**UBX domain-containing protein 6 (Ubxn6), Mus musculus**

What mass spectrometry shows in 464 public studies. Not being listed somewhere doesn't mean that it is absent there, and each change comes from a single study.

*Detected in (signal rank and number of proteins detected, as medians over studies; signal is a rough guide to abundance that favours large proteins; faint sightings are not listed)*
- small intestine [rank 410 of 6900 (1 study)]
- forebrain excitatory neurons [rank 540 of 4700 (1 study)]
- thalamus [rank 1100 of 8800 (1 study)]
- nucleus accumbens [rank 730 of 3500 (2 studies, 680 to 780)]
- prefrontal cortex [rank 1100 of 5600 (4 studies, 950 to 1400)]
- striatum [rank 1200 of 4900 (10 studies, middle half 980 to 1300)]
- embryonic cerebral cortex [rank 1400 of 6200 (2 studies, 750 to 2000)]
- midbrain [rank 1300 of 5100 (1 study)]
- RAW264.7 cells (Mus musculus with Streptococcus suis) [rank 980 of 2800 (1 study)]
- heart left ventricle [rank 1300 of 4600 (4 studies, 970 to 1800)]
- hypothalamus [rank 1500 of 6000 (7 studies, 970 to 3000)]
- peripheral nerve [rank 1000 of 2900 (1 study)]
- brain [rank 1300 of 4400 (46 studies, middle half 980 to 1700)]
- dentate gyrus [rank 1200 of 3800 (2 studies, 790 to 1600)]
- testis [rank 1400 of 5200 (9 studies, middle half 1200 to 1800)]
- primary neurons [rank 1900 of 9200 (1 study)]
- NSC-34 cells [rank 1600 of 6300 (1 study)]
- corpus callosum [rank 1500 of 5100 (2 studies, 1300 to 1700)]
- cortical astrocytes [rank 1700 of 6500 (1 study)]
- round spermatids [rank 1700 of 6100 (2 studies, 1300 to 2100)]
- cerebral cortex [rank 1400 of 4500 (15 studies, middle half 1100 to 1800)]
- sperm [rank 1400 of 4200 (3 studies, 1200 to 1500)]
- neural retina [rank 1700 of 6200 (2 studies, 1500 to 2000)]
- hippocampal CA pyramidal cell layer [rank 1400 of 3800 (1 study)]
- hippocampus [rank 1500 of 4200 (37 studies, middle half 1300 to 1800)]
- Purkinje cells [rank 1200 of 2600 (1 study)]
- retina [rank 1600 of 4500 (10 studies, middle half 1300 to 2200)]
- fetal liver HSPCs [rank 1400 of 3800 (1 study)]
- kidney glomerulus [rank 2200 of 8800 (1 study)]
- cultured hippocampal neurons [rank 1600 of 4400 (1 study)]
- medial prefrontal cortex [rank 1200 of 2400 (1 study)]
- dentate gyrus granule cell layer [rank 1500 of 3700 (1 study)]
- forebrain [rank 1700 of 4700 (2 studies, 900 to 2400)]
- induced regulatory T cells [rank 1500 of 3800 (1 study)]
- gastrocnemius muscle [rank 1600 of 4100 (3 studies, 1500 to 2100)]
- right ventricle [rank 1800 of 5100 (1 study)]
- spinal cord [rank 1500 of 3500 (3 studies, 1100 to 1600)]
- activated CD4+ T cells [rank 1700 of 4600 (2 studies, 1700 to 1800)]
- frontal cortex [rank 1900 of 5400 (2 studies, 1700 to 2100)]
- dorsal root ganglion [rank 2300 of 7900 (3 studies, 2300 to 2400)]
- spermatocytes [rank 2200 of 7000 (1 study)]
- cortex [rank 1500 of 3400 (2 studies, 1300 to 1700)]
- left atrium [rank 2000 of 5500 (1 study)]
- right atrium [rank 2000 of 5500 (1 study)]
- lens [rank 1500 of 3100 (2 studies, 1300 to 1700)]
- motor cortex [rank 1300 of 2100 (1 study)]
- lens fiber cells [rank 1400 of 2300 (1 study)]
- olfactory bulb [rank 1700 of 3600 (3 studies, 500 to 2400)]
- cerebellum [rank 1900 of 4500 (10 studies, middle half 1300 to 2300)]
- activated splenocytes [rank 2000 of 5000 (1 study)]
- circle of Willis [rank 1800 of 4000 (1 study)]
- diaphragm [rank 2300 of 6100 (1 study)]
- liver endothelial cells [rank 1900 of 4100 (1 study)]
- subcutaneous adipose tissue [rank 2700 of 8700 (1 study)]
- liver sinusoidal endothelial cells [rank 2400 of 6500 (1 study)]
- cortical neurons (Mus musculus with West Nile virus) [rank 2100 of 4800 (1 study)]
- Hoxb8-derived macrophages [rank 2200 of 5100 (2 studies, 2100 to 2300)]
- visceral adipose tissue [rank 2800 of 8700 (1 study)]
- cortical neurons [rank 2400 of 6000 (5 studies, 1600 to 4600)]
- bone marrow inflammatory monocytes [rank 2500 of 6700 (1 study)]
- mast cells [rank 2500 of 6600 (1 study)]
- Hoxb8-derived neutrophils [rank 2000 of 3900 (1 study)]
- iKras PDAC cells [rank 2200 of 5100 (1 study)]
- rectus femoris muscle [rank 1600 of 2700 (1 study)]
- naive CD8+ T cells [rank 2200 of 4700 (2 studies, 2000 to 2400)]
- hippocampal neurons [rank 2800 of 7300 (2 studies, 2700 to 2800)]
- spinal cord stem cell cultures [rank 2300 of 4900 (1 study)]
- sciatic nerve [rank 2400 of 5500 (6 studies, 1300 to 3500)]
- spermatogonia [rank 2500 of 5900 (2 studies, 2200 to 2900)]
- glomeruli [rank 3200 of 9700 (1 study)]
- cultured microglia [rank 2700 of 7000 (1 study)]
- fibroblasts [rank 2600 of 6400 (2 studies, 2100 to 3100)]
- cardiomyocytes [rank 2500 of 5800 (2 studies, 2000 to 3100)]
- spinal cord neural stem cells [rank 2500 of 5400 (1 study)]
- ovary [rank 2800 of 6900 (2 studies, 1600 to 4000)]
- C2C12 cells [rank 2900 of 7200 (1 study)]
- CD8+ T cells [rank 2900 of 6900 (8 studies, middle half 2600 to 3300)]
- cortico-hippocampal neurons [rank 2100 of 3800 (1 study)]
- glomerulus [rank 2800 of 6300 (3 studies, 1000 to 3600)]
- N9 microglia [rank 2800 of 6300 (1 study)]
- immortalized bone marrow-derived macrophages [rank 2300 of 4400 (5 studies, 1400 to 3600)]
- muscle-tendon junction [rank 2000 of 3400 (1 study)]
- hippocampal graft (Homo sapiens with Mus musculus) [rank 3000 of 7600 (1 study)]
- thoracic aorta [rank 3100 of 7900 (1 study)]
- skeletal muscle [rank 2000 of 3300 (5 studies, 1500 to 2300)]
- CLU177 cells [rank 2300 of 4100 (1 study)]
- CD4+ T cells [rank 2900 of 6600 (6 studies, 1700 to 3200)]
- colon epithelial cells [rank 3000 of 7300 (2 studies, 2800 to 3200)]
- brain endothelial cells [rank 2600 of 5500 (3 studies, 1800 to 2900)]
- heart [rank 2400 of 4400 (20 studies, middle half 1700 to 2800)]
- BV-2 cells [rank 3000 of 7100 (2 studies, 3000 to 3100)]
- C2C12 myotubes [rank 2600 of 5300 (2 studies, 2000 to 3200)]
- naive CD4+ T cells [rank 2300 of 4200 (2 studies, 1900 to 2700)]
- colon [rank 3100 of 7500 (5 studies, 1300 to 5500)]
- lung [rank 2900 of 6300 (14 studies, middle half 2600 to 3200)]
- lung neutrophils [rank 2300 of 4000 (2 studies, 2100 to 2500)]
- lymph node T cells [rank 3100 of 7000 (1 study)]
- pancreas [rank 3200 of 7400 (2 studies, 2900 to 3500)]
- lung tumor [rank 2600 of 5000 (2 studies, 2400 to 2800)]
- activated B cells [rank 3300 of 7800 (2 studies, 2600 to 4000)]
- Th17 cells [rank 2900 of 6000 (1 study)]
- E0771 cells [rank 2900 of 6000 (1 study)]
- epididymal white adipose tissue [rank 2800 of 5500 (4 studies, 2400 to 4500)]
- embryonic stem cells [rank 2900 of 5700 (11 studies, middle half 2700 to 3400)]
- GT1-7 cells [rank 2300 of 3700 (1 study)]
- MIN6 cells [rank 3500 of 8300 (1 study)]
- muscle [rank 2300 of 3500 (1 study)]
- pancreatic islets [rank 3300 of 7200 (4 studies, 3200 to 3400)]
- kidney [rank 3100 of 6600 (13 studies, middle half 2800 to 3800)]
- ventral tegmental area [rank 2200 of 3200 (1 study)]
- mixed forebrain culture [rank 2300 of 3300 (1 study)]
- mIMCD3 cells [rank 2900 of 5400 (1 study)]
- soleus muscle [rank 2700 of 4800 (5 studies, 1800 to 2800)]
- adipose tissue [rank 3200 of 6500 (1 study)]
- gonadal white adipocytes [rank 3500 of 7600 (1 study)]
- AML cells [rank 3000 of 5600 (1 study)]
- neural stem cells [rank 3200 of 6500 (2 studies, 2500 to 4000)]
- tenocytes [rank 3200 of 6200 (1 study)]
- spleen B cells [rank 3100 of 5900 (2 studies, 2900 to 3300)]
- podocytes [rank 3500 of 7400 (1 study)]
- bone marrow-derived macrophages [rank 3200 of 6200 (7 studies, 2300 to 3700)]
- B cells [rank 3400 of 6800 (2 studies, 3100 to 3600)]
- microglia [rank 3200 of 6300 (7 studies, 2600 to 4200)]
- brown adipose tissue [rank 3200 of 6000 (4 studies, 2000 to 3300)]
- bone marrow neutrophils [rank 2500 of 3800 (2 studies, 2400 to 2700)]
- spinal cord macrophages [rank 3800 of 8400 (1 study)]
- bone marrow pro/pre-B cells [rank 2700 of 4200 (1 study)]
- liver [rank 3100 of 5700 (35 studies, middle half 2600 to 3800)]
- glomerular endothelial cells [rank 2700 of 4000 (1 study)]
- aorta [rank 2800 of 4400 (3 studies, 2100 to 2900)]
- blood myeloid cells [rank 3300 of 6000 (1 study)]
- B16 cells [rank 3200 of 5600 (1 study)]
- spleen [rank 3600 of 7400 (8 studies, middle half 2800 to 4100)]
- left ventricle [rank 3000 of 4900 (3 studies, 1800 to 3400)]
- peritoneal exudate cells [rank 3000 of 4700 (1 study)]
- natural killer cells [rank 2900 of 4600 (2 studies, 2700 to 3100)]
- skin fibroblasts [rank 3200 of 5400 (1 study)]
- peritoneal mast cells [rank 3000 of 4700 (1 study)]
- paw skin [rank 3600 of 6900 (2 studies, 3200 to 4100)]
- Th2 cells [rank 3700 of 7200 (2 studies, 3000 to 4400)]
- LM3 cells [rank 3300 of 5800 (1 study)]
- pericytes [rank 3200 of 5000 (1 study)]
- subcutaneous white adipose tissue [rank 3700 of 6900 (2 studies, 3300 to 4100)]
- NIH-3T3 cells [rank 3500 of 6200 (4 studies, 2800 to 4700)]
- kidney tubules [rank 3500 of 6100 (2 studies, 3400 to 3600)]
- Hepa 1-6 cells [rank 3500 of 6100 (2 studies, 2600 to 4400)]
- thymus [rank 4000 of 7900 (2 studies, 3800 to 4200)]
- cecum [rank 2900 of 4200 (1 study)]
- LLC cells [rank 3300 of 5500 (1 study)]
- bEnd.3 cells [rank 3300 of 5300 (2 studies)]
- B16-F10 cells [rank 3900 of 7400 (1 study)]
- BMA3.1A7 cells [rank 3400 of 5500 (1 study)]
- splenic red pulp macrophages [rank 3700 of 6400 (1 study)]
- peritoneal macrophages [rank 3800 of 6800 (1 study)]
- RAW264.7 cells [rank 3200 of 4900 (3 studies, 1400 to 3700)]
- hematopoietic progenitor cells [rank 3800 of 6600 (1 study)]
- neocortex [rank 3300 of 5100 (1 study)]
- T cells [rank 3700 of 6100 (3 studies, 2400 to 4900)]
- embryo head [rank 4000 of 7400 (1 study)]
- preosteoclasts [rank 3500 of 5600 (1 study)]
- ML-1 cells [rank 4000 of 7000 (1 study)]
- Hoxb8 progenitor cells [rank 3300 of 4800 (1 study)]
- bone marrow [rank 4200 of 7600 (2 studies, 4000 to 4300)]
- blood progenitor cells [rank 4300 of 8300 (1 study)]
- small cell lung cancer cells [rank 3700 of 5700 (1 study)]
- intestine [rank 4300 of 7600 (3 studies, 2800 to 5100)]
- IMG microglial cells [rank 4400 of 7700 (2 studies, 4300 to 4500)]
- stomach [rank 4400 of 7700 (3 studies, 3800 to 4800)]
- MH22a cells [rank 4100 of 6300 (1 study)]
- embryonic fibroblasts [rank 4300 of 6900 (9 studies, middle half 3600 to 4800)]
- colon epithelium (Mus musculus with Citrobacter rodentium) [rank 4100 of 6300 (1 study)]
- pluripotent stem cells [rank 4400 of 7000 (1 study)]
- cardiac outflow tract [rank 4200 of 6200 (1 study)]
- forearm bone [rank 4400 of 6400 (1 study)]
- lung fibroblasts [rank 4600 of 7100 (1 study)]
- pancreatic cancer cells [rank 4600 of 7100 (1 study)]
- cytotoxic T cells [rank 4500 of 6700 (2 studies, 4300 to 4600)]
- gonadal adipose tissue [rank 4400 of 6400 (1 study)]
- somites [rank 4800 of 7500 (1 study)]
- posterior presomitic mesoderm [rank 4800 of 7400 (1 study)]
- anterior presomitic mesoderm [rank 5000 of 7500 (1 study)]
- large intestine [rank 5000 of 7300 (1 study)]

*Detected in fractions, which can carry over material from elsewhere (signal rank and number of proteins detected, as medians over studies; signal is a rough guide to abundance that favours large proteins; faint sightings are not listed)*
- hippocampus, cytosol [rank 440 of 7800 (1 study)]
- cerebral cortex, cytosol [rank 560 of 8200 (1 study)]
- cerebral cortex, synaptosomes [rank 580 of 8100 (1 study)]
- hippocampus, synaptosomes [rank 770 of 8100 (1 study)]
- striatum synaptosomes, synaptosomes [rank 440 of 2500 (1 study)]
- cerebral cortex, synaptoneurosomes [rank 1400 of 8600 (1 study)]
- brain, membranes [rank 1100 of 4600 (1 study)]
- cortical neuron neurites, neurites [rank 1100 of 4500 (1 study)]
- brain, synaptoneurosomes [rank 1100 of 4300 (1 study)]
- heart left ventricle, soluble fraction [rank 1400 of 5500 (1 study)]
- striatum, synaptosomes [rank 1800 of 7800 (1 study)]
- bone marrow, cytoplasm [rank 1900 of 7300 (1 study)]
- brain microvessels, microvascular fragments [rank 2600 of 9100 (1 study)]

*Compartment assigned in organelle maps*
- actin cytoskeleton [E14TG2a cells]
- plasma membrane (UniProt gives cytoplasm and cytosol) [cortical neurons]
- cytoplasm [liver]

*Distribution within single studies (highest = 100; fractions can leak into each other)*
- brain 100, kidney 30, liver 26
- brain 100, kidney 30, liver 28
- brain 100, lung 42, heart 42, stomach 40, down to kidney 16
- fractions of neural stem cells: cytosol 100, whole 74, nucleus 39

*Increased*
- mTOR inhibitor (5 days) vs normal E4.5 — single pre-implantation mouse embryos — 1.8× (n=4)
- 4 weeks vs 1 week of age — brain of C57BL/6J mice — 1.8× (n=9)
- C. rodentium-attached vs non-attached cells, CRM12 infection at 6 dpi — EpCAM+ colonic epithelial cells sorted from distal colon of C57BL/6 mice — 1.4× (n=3)
- Lonp1 siRNA knockdown vs non-targeting siRNA, both in Clpp knockout cells — immortalized mouse embryonic fibroblasts — quantified only in CLPP KO + LONP1 KD (n=3)
- epiblast-like stem cells (72 h) vs 2iL ground state — mouse E14Tg2a embryonic stem cells — quantified only in EpiLSC (n=3)
- day 4 neutrophils vs day 0 progenitors, control cells — neutrophils differentiated from mouse Hoxb8 cells for 4 days vs mouse Hoxb8 cell-derived progenitors, before differentiation — 2.8× (n=3)
- young plasma sEV injection vs PBS injection — kidney of 21-month-old male C57BL/6J mice — 1.5× (n=4)
- hepatocyte-specific Atg7 knockout vs control — cytoplasmic fraction of livers from 3-month-old C57BL/6 mice — 1.6×
- tirapazamine-resistant subline (kept in 5 µM tirapazamine) vs parental line — mouse MH22a hepatoma cells — 1.5× (n=3)
- p300/CBP double knockout (day 5) vs wild type — tibialis anterior skeletal muscle of adult mice — 1.3× (n=3)
- early pachytene vs zygotene spermatocytes — sorted male germ cells from mouse testis — 1.5× (n=3)
- 4 weeks vs 1 week of age — spleen of C57BL/6J mice — 1.7× (n=10)

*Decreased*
- activated vs naive — primary B cells from mouse lymph nodes — 1.8× (n=3)
- anti-CD40 (40 h) vs naive — B cells purified from lymph nodes of adult C57BL/6 mice — 2.2× (n=3)
- anti-IgM (40 h) vs naive — B cells purified from lymph nodes of adult C57BL/6 mice — 5.1× (n=3)
- anti-IgM + anti-CD40 + IL-4 (40 h) vs naive — B cells purified from lymph nodes of adult C57BL/6 mice — 2.8× (n=3)
- FOXO inhibitor vs none, both with L-carnitine under mTOR inhibitor for 5 days — single pre-implantation mouse embryos — 2.2× (n=5)
- CD3/CD28 stimulation for 48 h vs not stimulated, Foxk1 knockout — CD8+ T cells from wild-type mice — 1.6× (n=4)
- wild-type C. rodentium-attached cells (6 dpi) vs uninfected — EpCAM+ colonic epithelial cells sorted from distal colon of C57BL/6 mice — 1.6× (n=3)
- CRM12 C. rodentium-attached cells (6 dpi) vs uninfected — EpCAM+ colonic epithelial cells sorted from distal colon of C57BL/6 mice — 1.5× (n=3)
- 48 h vs 0 h — mouse embryonic stem cell-derived gastruloids — quantified only in 0 h (n=3)
- cardiac-specific Cox10 knockout vs wild type — heart of young mice — 1.3× (n=5)
- wild-type Citrobacter rodentium infection vs uninfected — intestinal epithelial cells isolated from the colon of mice — 1.4× (n=2)
- high-fat diet, L-NAME and chronic hypoxia vs standard chow diet — left ventricle of adult mice — 1.7× (n=5)
- p62 T352A knock-in vs p62 wild type, both with hepatocyte Atg7 knockout — cytoplasmic fraction of livers from 3-month-old C57BL/6 mice — 1.7×
- osmotic stress (sucrose 450 mosm/L, 24 h) vs control medium, both mock transfected — mouse embryonic fibroblast (MEF) cells — 4× (n=5)
- Pkp2 conditional knockout vs control — right ventricle of mice — 1.3× (n=5)
- human aromatase overexpression (AROM+) vs wild type — testis of 11-month-old male mice — 1.6× (n=3)
- Mov10l1 conditional knockout vs littermate control — testes of adult mice — 2.6× (n=5)

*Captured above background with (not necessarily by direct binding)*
- Anxa1-Cre APEX2 pull-down vs Cre-negative control, Lrrk2 G2019S vehicle — streptavidin pull-downs of APEX2-biotinylated proteins from the striatum of adult mice with Anxa1-Cre-targeted dopamine axons — quantified only in G2019S vehicle (n=3)

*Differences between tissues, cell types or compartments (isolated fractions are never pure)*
- isolated brain endothelial cells vs full brain tissue — Mus musculus — 2.6× lower (n=4)
- kidney vs brain — Mus musculus — 3.4× lower (n=2)
- liver vs brain — Mus musculus — 3.9× lower (n=2)
- liver vs brain — Mus musculus — 3.6× lower (n=2)
- lung vs liver, ZT7 — Mus musculus nuclear extract — 1.9× higher (n=3)
- nucleus vs whole cell input — mouse neural stem cells — 1.9× lower (n=4)
- nucleus vs cytosol — mouse neural stem cells — 2.6× lower (n=4)
- pDC vs cDC1 — Mus musculus — 2.1× higher (n=4)
- pDC vs cDC2 — Mus musculus — 1.7× higher (n=4)

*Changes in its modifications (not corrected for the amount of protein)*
- S36 phosphorylation (Q99PL6): BCNU and auranofin (2 h) vs untreated, both without insulin — 3T3-L1 adipocytes differentiated in culture from fibroblasts — 2× lower (n=4)
- S36 phosphorylation (Q99PL6): BCNU and auranofin (2 h) vs untreated, both stimulated with insulin — 3T3-L1 adipocytes differentiated in culture from fibroblasts — 2.5× lower (n=4)
- S36 phosphorylation (Q99PL6): ruxolitinib and EPO vs EPO alone, wild-type JAK2 — mouse Ba/F3 pro-B cells expressing JAK2 — 1.9× higher (n=4)
- S36 phosphorylation (Q99PL6): Ybx1 shRNA knockdown vs non-targeting shRNA — mouse Ba/F3 pro-B cells expressing JAK2 V617F — 1.5× lower (n=4)
- S36 phosphorylation (Q99PL6): quizartinib (24 h) vs untreated — mouse Ba/F3 cells expressing FLT3-ITD with the insertion in the juxtamembrane domain — 2.4× higher (n=4)
- S36 phosphorylation (Q99PL6): 30 min of epiblast-like cell induction vs untreated — mouse embryonic stem cells (E14TG2a) differentiated towards epiblast-like cells — 4.1× lower (n=4)
- S36 phosphorylation (Q99PL6): 72 h of epiblast-like cell induction vs untreated — mouse embryonic stem cells (E14TG2a) differentiated towards epiblast-like cells — 2.3× lower (n=4)
- S36 phosphorylation (Q99PL6): 4OHT induction of cRAF-ErT2 (2 h) vs non-induced, both with DMSO — Erk1-knockout, Erk2-null mouse embryonic stem cells expressing analogue-sensitive Erk2 Q103A and inducible cRAF-ErT2 — 1.7× lower (n=3)
- S36 phosphorylation (Q99PL6): 1-NM-PP1 vs DMSO pretreatment, both with 4OHT induction — Erk1-knockout, Erk2-null mouse embryonic stem cells expressing analogue-sensitive Erk2 Q103A and inducible cRAF-ErT2 — 1.8× higher (n=3)
- S36 phosphorylation (Q99PL6): high KCl (56 mM, 5 min) vs low KCl (5.6 mM, 5 min) — cultured hippocampal neurons from mouse embryos (DIV21) — 2× lower (n=4)
- S36 phosphorylation (Q99PL6): long-acting glucagon analogue vs vehicle, chow diet — liver of mice — 2.8× lower (n=4)
- S78 phosphorylation (Q99PL6): TrkC D240A;D242A knock-in vs wild type — cortex of 4-6 week-old mice — 1.6× higher (n=4)